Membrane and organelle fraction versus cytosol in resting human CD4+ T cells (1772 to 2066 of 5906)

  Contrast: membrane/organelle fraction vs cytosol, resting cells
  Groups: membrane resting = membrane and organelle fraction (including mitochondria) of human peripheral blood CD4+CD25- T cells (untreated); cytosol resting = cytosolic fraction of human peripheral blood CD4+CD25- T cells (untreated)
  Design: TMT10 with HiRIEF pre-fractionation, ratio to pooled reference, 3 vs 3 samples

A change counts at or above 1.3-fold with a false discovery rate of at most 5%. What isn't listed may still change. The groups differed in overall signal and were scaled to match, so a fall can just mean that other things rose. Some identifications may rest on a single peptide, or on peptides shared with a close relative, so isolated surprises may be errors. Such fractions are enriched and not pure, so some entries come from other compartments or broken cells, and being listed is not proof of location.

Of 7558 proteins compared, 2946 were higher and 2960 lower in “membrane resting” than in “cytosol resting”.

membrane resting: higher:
Inorganic pyrophosphatase 2, mitochondrial (PPA2): 3.8-fold; D-2-hydroxyglutarate dehydrogenase, mitochondrial (D2HGDH): 3.8-fold; Thioredoxin-related transmembrane protein 1 (TMX1): 3.8-fold; Bcl-2-like protein 1 (BCL2L1): 3.8-fold; Alpha-1,3-mannosyl-glycoprotein 4-beta-N-acetylglucosaminyltransferase B (MGAT4B): 3.8-fold; Transmembrane and coiled-coil domain-containing protein 3 (TMCO3): 3.8-fold; ADP-ribosylation factor-like protein 8B (ARL8B): 3.8-fold; NADH dehydrogenase [ubiquinone] 1 beta subcomplex subunit 10 (NDUFB10): 3.8-fold; B- and T-lymphocyte attenuator (BTLA): 3.8-fold; 2-hydroxyacyl-CoA lyase 1 (HACL1): 3.8-fold; GIMAP1-GIMAP5 readthrough (GIMAP1-GIMAP5): 3.8-fold; T cell receptor beta variable 15 (TRBV15): 3.8-fold; Methylglutaconyl-CoA hydratase, mitochondrial (AUH): 3.8-fold; Translocation protein SEC63 homolog (SEC63): 3.8-fold; Syntaxin-16 (STX16): 3.8-fold; Small ribosomal subunit protein uS9m (MRPS9): 3.8-fold; family with sequence similarity 69 member A (FAM69A): 3.8-fold; Ras-related protein Rab-3D (RAB3D): 3.8-fold; Protein EVI2B (EVI2B): 3.8-fold; NPC intracellular cholesterol transporter 1 (NPC1): 3.7-fold.
Tumor necrosis factor receptor superfamily member 13C (TNFRSF13C): 3.7-fold; Glycerol-3-phosphate acyltransferase 4 (GPAT4): 3.7-fold; Mitochondrial import inner membrane translocase subunit Tim8 A (TIMM8A): 3.7-fold; Golgi apparatus protein 1 (GLG1): 3.7-fold; ENSP00000433967.1: 3.7-fold; Large ribosomal subunit protein mL53 (MRPL53): 3.7-fold; Sarcolemmal membrane-associated protein (SLMAP): 3.7-fold; T cell receptor beta variable 3-1 (TRBV3-1): 3.7-fold; Tyrosine-protein kinase Fyn (FYN): 3.7-fold; SEC22 homolog A, vesicle trafficking protein (SEC22A): 3.7-fold; Phosphatidylinositol-3-phosphatase SAC1 (SACM1L): 3.7-fold; Protein odr-4 homolog (ODR4): 3.7-fold; Acetyl-coenzyme A synthetase 2-like, mitochondrial (ACSS1): 3.7-fold; Golgi-associated plant pathogenesis-related protein 1 (GLIPR2): 3.7-fold; T cell receptor alpha variable 8-1 (TRAV8-1): 3.7-fold; Amino acid transporter heavy chain SLC3A2 (SLC3A2): 3.7-fold; Ras-related protein Rab-7a (RAB7A): 3.7-fold; gamma-glutamyltransferase 1 (GGT1): 3.7-fold; family with sequence similarity 73 member A (FAM73A): 3.7-fold; Cytochrome c oxidase subunit 4 isoform 1, mitochondrial (COX4I1): 3.7-fold.
Zinc finger protein 777 (ZNF777): 3.7-fold; Splicing factor U2AF 35 kDa subunit (U2AF1): 3.7-fold; Serine--tRNA ligase, mitochondrial (SARS2): 3.7-fold; Atypical kinase COQ8B, mitochondrial (COQ8B): 3.7-fold; Mitochondrial fission regulator 1-like (MTFR1L): 3.7-fold; Mitochondrial translation release factor in rescue (MTRFR): 3.7-fold; Mitochondrial disaggregase (CLPB): 3.7-fold; transmembrane 9 superfamily member 4 (TM9SF4): 3.7-fold; RAB2B, member RAS oncogene family (RAB2B): 3.7-fold; Multidrug resistance-associated protein 1 (ABCC1): 3.7-fold; Sideroflexin-1 (SFXN1): 3.7-fold; T-cell surface glycoprotein CD5 (CD5): 3.7-fold; Cytochrome c oxidase subunit 2 (MT-CO2): 3.7-fold; Uracil-DNA glycosylase (UNG): 3.7-fold; Cytochrome c oxidase subunit 6C (COX6C): 3.7-fold; Mitochondrial carnitine/acylcarnitine carrier protein (SLC25A20): 3.7-fold; BCL2/adenovirus E1B 19 kDa protein-interacting protein 3-like (BNIP3L): 3.7-fold; Single Ig IL-1-related receptor (SIGIRR): 3.7-fold; Transmembrane protein 43 (TMEM43): 3.7-fold; Protein SCO2 homolog, mitochondrial (SCO2): 3.7-fold.
Solute carrier family 2, facilitated glucose transporter member 3 (SLC2A3): 3.7-fold; dolichyl-diphosphooligosaccharide--protein glycosyltransferase non-catalytic subunit (DDOST): 3.7-fold; GH3 domain-containing protein (GHDC): 3.7-fold; LYR motif-containing protein 4 (LYRM4): 3.7-fold; Endonuclease/exonuclease/phosphatase family domain-containing protein 1 (EEPD1): 3.7-fold; AFG1-like ATPase (AFG1L): 3.7-fold; Protein disulfide-isomerase (P4HB): 3.7-fold; protein disulfide isomerase family A member 4 (PDIA4): 3.7-fold; CD320 antigen (CD320): 3.7-fold; Adenylate kinase 2, mitochondrial (AK2): 3.7-fold; tRNA N6-adenosine threonylcarbamoyltransferase, mitochondrial (OSGEPL1): 3.7-fold; Long-chain fatty acid transport protein 4 (SLC27A4): 3.7-fold; Transmembrane protein 106B (TMEM106B): 3.7-fold; Transmembrane emp24 domain-containing protein 4 (TMED4): 3.7-fold; Thymidine kinase 2, mitochondrial (TK2): 3.7-fold; Glutathione hydrolase 7 (GGT7): 3.7-fold; Membrane-associated progesterone receptor component 2 (PGRMC2): 3.7-fold; Large ribosomal subunit protein mL63 (MRPL57): 3.7-fold; PAT complex subunit CCDC47 (CCDC47): 3.6-fold; Consortin (CNST): 3.6-fold.
Large ribosomal subunit protein uL3m (MRPL3): 3.6-fold; Malonate--CoA ligase ACSF3, mitochondrial (ACSF3): 3.6-fold; Isobutyryl-CoA dehydrogenase, mitochondrial (ACAD8): 3.6-fold; Guided entry of tail-anchored proteins factor CAMLG (CAMLG): 3.6-fold; Large ribosomal subunit protein mL37 (MRPL37): 3.6-fold; NADH dehydrogenase [ubiquinone] iron-sulfur protein 4, mitochondrial (NDUFS4): 3.6-fold; Large ribosomal subunit protein mL55 (MRPL55): 3.6-fold; RNA-binding protein 26 (RBM26): 3.6-fold; SLAM family member 5 (CD84): 3.6-fold; Non-lysosomal glucosylceramidase (GBA2): 3.6-fold; Leukocyte surface antigen CD47 (CD47): 3.6-fold; Syntaxin-11 (STX11): 3.6-fold; Adenosine 3'-phospho 5'-phosphosulfate transporter 1 (SLC35B2): 3.6-fold; Endoplasmic reticulum resident protein 29 (ERP29): 3.6-fold; Dolichol-phosphate mannosyltransferase subunit 3 (DPM3): 3.6-fold; SRA stem-loop-interacting RNA-binding protein, mitochondrial (SLIRP): 3.6-fold; Glutamate dehydrogenase 1, mitochondrial (GLUD1): 3.6-fold; Sphingosine 1-phosphate receptor 4 (S1PR4): 3.6-fold; Epoxide hydrolase 1 (EPHX1): 3.6-fold; G-rich RNA sequence binding factor 1 (GRSF1): 3.6-fold.
Sodium/potassium-transporting ATPase subunit alpha-1 (ATP1A1): 3.6-fold; Guanine nucleotide-exchange factor SEC12 (PREB): 3.6-fold; Macoilin (MACO1): 3.6-fold; Ubiquitin-like protein 3 (UBL3): 3.6-fold; NADH:ubiquinone oxidoreductase subunit B9 (NDUFB9): 3.6-fold; Autophagy-related protein 9A (ATG9A): 3.6-fold; V-type immunoglobulin domain-containing suppressor of T-cell activation (VSIR): 3.6-fold; Large ribosomal subunit protein uL22m (MRPL22): 3.6-fold; Mitochondrial tRNA methylthiotransferase CDK5RAP1 (CDK5RAP1): 3.6-fold; Mitochondrial import inner membrane translocase subunit Tim8 B (TIMM8B): 3.6-fold; Apolipoprotein L6 (APOL6): 3.6-fold; frataxin (FXN): 3.6-fold; Intermembrane lipid transfer protein VPS13A (VPS13A): 3.6-fold; CD99 molecule (CD99): 3.6-fold; Adenosine 5'-monophosphoramidase HINT2 (HINT2): 3.6-fold; Alpha-1,6-mannosyl-glycoprotein 2-beta-N-acetylglucosaminyltransferase (MGAT2): 3.6-fold; V-type proton ATPase 116 kDa subunit a 3 (TCIRG1): 3.6-fold; protein kinase C substrate 80K-H (PRKCSH): 3.6-fold; Threonine synthase-like 1 (THNSL1): 3.6-fold; HCLS1-associated protein X-1 (HAX1): 3.6-fold.
Asparaginyl-tRNA synthetase (NARS2): 3.6-fold; MyoD family inhibitor domain containing (MDFIC): 3.6-fold; Ras-related protein Rab-20 (RAB20): 3.6-fold; Reticulocalbin-2 (RCN2): 3.6-fold; ENSP00000461324.1: 3.6-fold; S-adenosyl-L-methionine-dependent tRNA 4-demethylwyosine synthase TYW1 (TYW1): 3.6-fold; Palmitoyltransferase ZDHHC3 (ZDHHC3): 3.6-fold; Disheveled-associated activator of morphogenesis 1 (DAAM1): 3.6-fold; Nesprin-2 (SYNE2): 3.6-fold; Phosphoprotein associated with glycosphingolipid-enriched microdomains 1 (PAG1): 3.6-fold; integrin subunit alpha M (ITGAM): 3.6-fold; Phospholipid-transporting ATPase IF (ATP11B): 3.6-fold; solute carrier family 27 member 3 (SLC27A3): 3.6-fold; Small ribosomal subunit protein mS23 (MRPS23): 3.6-fold; Peptidyl-prolyl cis-trans isomerase G (PPIG): 3.6-fold; T cell receptor alpha variable 19 (TRAV19): 3.6-fold; YTH domain containing 1 (YTHDC1): 3.6-fold; Endoplasmic reticulum transmembrane helix translocase (ATP13A1): 3.6-fold; Major prion protein (PRNP): 3.6-fold; Suppressor of tumorigenicity 7 protein (ST7): 3.6-fold.
Proton-coupled zinc antiporter SLC30A1 (SLC30A1): 3.5-fold; Small ribosomal subunit protein uS7m (MRPS7): 3.5-fold; Lysosomal cobalamin transport escort protein LMBD1 (LMBRD1): 3.5-fold; CD99 antigen (CD99): 3.5-fold; Peroxisomal ATPase PEX1 (PEX1): 3.5-fold; ATP-binding cassette sub-family C member 5 (ABCC5): 3.5-fold; Syntaxin-17 (STX17): 3.5-fold.

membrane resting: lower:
Caspase recruitment domain-containing protein 11 (CARD11): 3-fold; Threonine--tRNA ligase 2, cytoplasmic (TARS3): 3-fold; Serine/threonine-protein kinase 38-like (STK38L): 3-fold; Serine hydroxymethyltransferase, cytosolic (SHMT1): 2.9-fold; Uroporphyrinogen-III synthase (Mgu): 2.9-fold; Adenosine deaminase (ADA): 2.9-fold; Dynactin subunit 5 (DCTN5): 2.9-fold; Ankyrin repeat and MYND domain-containing protein 2 (ANKMY2): 2.9-fold; 5'-deoxynucleotidase HDDC2 (HDDC2): 2.9-fold; LysM and putative peptidoglycan-binding domain-containing protein 2 (LYSMD2): 2.9-fold; Microtubule-associated protein 1S (MAP1S): 2.9-fold; Argininosuccinate lyase (ASL): 2.9-fold; Eukaryotic peptide chain release factor GTP-binding subunit ERF3A (GSPT1): 2.9-fold; Translation initiation factor eIF2B subunit beta (EIF2B2): 2.9-fold; Eukaryotic translation initiation factor 3 subunit A (EIF3A): 2.9-fold.
Glutamine synthetase (GLUL): 2.9-fold; Transport and Golgi organization protein 6 homolog (TANGO6): 2.9-fold; Mitogen-activated protein kinase 15 (MAPK15): 2.9-fold; E3 ubiquitin-protein ligase HECTD3 (HECTD3): 2.9-fold; ribosomal protein S5 (RPS5): 2.9-fold; myosin VI (MYO6): 2.9-fold; 14-3-3 protein eta (YWHAH): 2.9-fold; 1,4-alpha-glucan-branching enzyme (GBE1): 2.9-fold; Anamorsin (CIAPIN1): 2.9-fold; Ribosomal protein S6 kinase alpha-1 (RPS6KA1): 2.9-fold; cereblon (CRBN): 2.9-fold; Guanine nucleotide-binding protein-like 1 (GNL1): 2.9-fold; SET domain containing lysine methyltransferase 7 (SETD7): 2.9-fold; BRCA1 associated protein (BRAP): 2.9-fold; Ras association domain-containing protein 5 (RASSF5): 2.9-fold.
NEDD4-binding protein 1 (N4BP1): 2.9-fold; Probable cytosolic iron-sulfur protein assembly protein CIAO1 (CIAO1): 2.9-fold; Stromal membrane-associated protein 1 (SMAP1): 2.9-fold; Alpha-endosulfine (ENSA): 2.9-fold; PITH domain containing 1 (PITHD1): 2.9-fold; prefoldin subunit 1 (PFDN1): 2.9-fold; Dual specificity mitogen-activated protein kinase kinase 5 (MAP2K5): 2.9-fold; Cystathionine gamma-lyase (CTH): 2.9-fold; Polyadenylate-binding protein-interacting protein 2 (PAIP2): 2.9-fold; protein phosphatase 3 regulatory subunit B, alpha (PPP3R1): 2.9-fold; Serine/threonine-protein kinase D2 (PRKD2): 2.9-fold; Low molecular weight phosphotyrosine protein phosphatase (ACP1): 2.9-fold; Signal transducer and activator of transcription 3 (STAT3): 2.9-fold; Dual specificity mitogen-activated protein kinase kinase 3 (MAP2K3): 2.9-fold; eukaryotic translation initiation factor 3 subunit I (EIF3I): 2.9-fold.
Interferon-induced protein with tetratricopeptide repeats 5 (IFIT5): 2.9-fold; Nischarin (NISCH): 2.9-fold; Protein-glucosylgalactosylhydroxylysine glucosidase (PGGHG): 2.9-fold; Ligand of Numb protein X 2 (LNX2): 2.9-fold; Cystatin-B (CSTB): 2.9-fold; Peptidyl-prolyl cis-trans isomerase A (PPIA): 2.9-fold; Refilin-B (RFLNB): 2.9-fold; Alanyl-tRNA editing protein Aarsd1 (AARSD1): 2.9-fold; DENN domain-containing protein 10 (DENND10): 2.9-fold; methylenetetrahydrofolate dehydrogenase, cyclohydrolase and formyltetrahydrofolate synthetase 1 (MTHFD1): 2.9-fold; arginyltransferase 1 (ATE1): 2.9-fold; Arf-GAP with coiled-coil, ANK repeat and PH domain-containing protein 1 (ACAP1): 2.9-fold; ENSP00000490163.1: 2.9-fold; Interferon-related developmental regulator 1 (IFRD1): 2.9-fold; Ubiquitin-like domain-containing CTD phosphatase 1 (UBLCP1): 2.9-fold.
Zinc finger protein ZPR1 (ZPR1): 2.9-fold; Ras and Rab interactor-like protein (RINL): 2.9-fold; Deubiquitinase OTUD6B (OTUD6B): 2.9-fold; Phenylalanine--tRNA ligase alpha subunit (FARSA): 2.9-fold; septin 8 (SEPT8): 2.9-fold; Small ribosomal subunit protein uS8 (RPS15A): 2.9-fold; Protein LSM12 (LSM12): 2.9-fold; EDAR-associated death domain (EDARADD): 2.9-fold; Pleckstrin homology domain-containing family F member 2 (PLEKHF2): 2.9-fold; Peroxynitrite isomerase THAP4 (THAP4): 2.9-fold; Methyltransferase-like 26 (METTL26): 2.9-fold; Ras-specific guanine nucleotide-releasing factor RalGPS2 (RALGPS2): 2.9-fold; SEC14-like protein 2 (SEC14L2): 2.9-fold; Dynactin subunit 6 (DCTN6): 2.9-fold; Rho GTPase activating protein 35 (ARHGAP35): 2.9-fold.
Serine/threonine-protein phosphatase 4 regulatory subunit 1 (PPP4R1): 2.9-fold; maestro heat like repeat family member 1 (MROH1): 2.9-fold; Sterile alpha motif domain-containing protein 9 (SAMD9): 2.9-fold; Hsp90 co-chaperone Cdc37-like 1 (CDC37L1): 2.9-fold; F-box only protein 7 (FBXO7): 2.9-fold; ADP-ribosylation factor-binding protein GGA1 (GGA1): 2.9-fold; Eukaryotic translation initiation factor 3 subunit B (EIF3B): 2.9-fold; Sorbitol dehydrogenase (SORD): 2.9-fold; Syndetin (VPS50): 2.9-fold; enolase superfamily member 1 (ENOSF1): 2.9-fold; cAMP-dependent protein kinase catalytic subunit PRKX (PRKX): 2.9-fold; Transcription elongation factor A protein-like 3 (TCEAL3): 2.9-fold; Glyceraldehyde-3-phosphate dehydrogenase (GAPDH): 2.9-fold; Myosin light polypeptide 6 (MYL6): 2.9-fold; Echinoderm microtubule-associated protein-like 4 (EML4): 2.9-fold.
Calcium/calmodulin-dependent protein kinase type 1D (CAMK1D): 2.9-fold; Gem-associated protein 5 (GEMIN5): 2.9-fold; Cysteine and glycine-rich protein 1 (CSRP1): 2.9-fold; Protein DDI1 homolog 2 (DDI2): 2.9-fold; Eukaryotic translation initiation factor 3 subunit C (EIF3C): 2.9-fold; Protein misato homolog 1 (MSTO1): 2.9-fold; Tectonin beta-propeller repeat-containing protein 1 (TECPR1): 2.9-fold; Carbonyl reductase [NADPH] 3 (CBR3): 2.9-fold; Interleukin-1 receptor-associated kinase 1 (IRAK1): 2.9-fold; Small ribosomal subunit protein eS6 (RPS6): 2.9-fold; Trafficking protein particle complex subunit 6A (TRAPPC6A): 2.9-fold; ribosomal protein S10 (RPS10): 2.9-fold; Aminoacyl tRNA synthase complex-interacting multifunctional protein 1 (AIMP1): 2.9-fold; BCL2/adenovirus E1B 19kDa interacting protein 2 (BNIP2): 2.9-fold; Asparagine--tRNA ligase, cytoplasmic (NARS1): 2.9-fold.
Leucine-rich repeat-containing protein 47 (LRRC47): 2.9-fold; Phosphatidylinositol 3,4,5-trisphosphate-dependent Rac exchanger 1 protein (PREX1): 2.9-fold; eukaryotic translation initiation factor 3 subunit F (EIF3F): 2.9-fold; Adapter molecule crk (CRK): 2.9-fold; Partner of Y14 and mago (PYM1): 2.9-fold; 5'-AMP-activated protein kinase subunit gamma-1 (PRKAG1): 2.9-fold; UPF0538 protein C2orf76 (C2orf76): 2.9-fold; Zyxin (ZYX): 2.9-fold; Transketolase-like protein 2 (TKTL2): 2.9-fold; von Willebrand factor A domain-containing protein 5A (VWA5A): 2.9-fold; BH3 interacting domain death agonist (BID): 2.9-fold; Ras-specific guanine nucleotide-releasing factor 2 (RASGRF2): 2.8-fold; Cytosolic acyl coenzyme A thioester hydrolase (ACOT7): 2.8-fold; Regulator of cell cycle RGCC (RGCC): 2.8-fold; molybdenum cofactor synthesis 2 (MOCS2): 2.8-fold.
SMAD family member 2 (SMAD2): 2.8-fold; Serine/threonine-protein phosphatase 6 regulatory ankyrin repeat subunit A (ANKRD28): 2.8-fold; eukaryotic translation initiation factor 1A domain containing (EIF1AD): 2.8-fold; Protein phosphatase 3 catalytic subunit alpha (PPP3CA): 2.8-fold; NSFL1 cofactor p47 (NSFL1C): 2.8-fold; isoamyl acetate-hydrolyzing esterase 1 homolog (IAH1): 2.8-fold; Polyadenylate-binding protein-interacting protein 1 (PAIP1): 2.8-fold; Protein arginine N-methyltransferase 3 (PRMT3): 2.8-fold; Nuclear factor of activated T-cells, cytoplasmic 2 (NFATC2): 2.8-fold; Prefoldin subunit 6 (PFDN6): 2.8-fold; calponin 2 (CNN2): 2.8-fold; Guanosine-3',5'-bis(diphosphate) 3'-pyrophosphohydrolase MESH1 (HDDC3): 2.8-fold; Toll-interacting protein (TOLLIP): 2.8-fold; UBX domain-containing protein 1 (UBXN1): 2.8-fold; Ankyrin repeat and SAM domain-containing protein 1A (ANKS1A): 2.8-fold.
COMM domain-containing protein 6 (COMMD6): 2.8-fold; Signal transducer and activator of transcription 4 (STAT4): 2.8-fold; 14-3-3 protein gamma (YWHAG): 2.8-fold; Small ribosomal subunit protein eS12 (RPS12): 2.8-fold; Ankyrin repeat domain-containing protein 36B (ANKRD36B): 2.8-fold; parvin beta (PARVB): 2.8-fold; Alpha-globin transcription factor CP2 (TFCP2): 2.8-fold; Calcium-regulated heat-stable protein 1 (CARHSP1): 2.8-fold; Protein transport protein Sec23B (SEC23B): 2.8-fold; Rho GTPase-activating protein 15 (ARHGAP15): 2.8-fold; Ubiquitin carboxyl-terminal hydrolase 16 (USP16): 2.8-fold; Ubiquitin carboxyl-terminal hydrolase 8 (USP8): 2.8-fold; Xaa-Pro dipeptidase (PEPD): 2.8-fold.